JEQ12_019750 – thioredoxin-dependent peroxiredoxin in Ovis aries

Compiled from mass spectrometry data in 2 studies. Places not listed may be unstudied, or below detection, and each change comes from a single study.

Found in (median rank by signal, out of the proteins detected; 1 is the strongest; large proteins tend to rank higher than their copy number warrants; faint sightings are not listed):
• lymphatic muscle cells  #240 of 770 (1 study)

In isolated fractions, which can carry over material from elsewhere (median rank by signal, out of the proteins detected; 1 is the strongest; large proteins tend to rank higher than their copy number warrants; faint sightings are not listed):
• amniotic epithelial cells, culture medium  #60 of 2400 (1 study)
• amniotic epithelial cells, microvesicle-depleted culture medium  #70 of 2100 (1 study)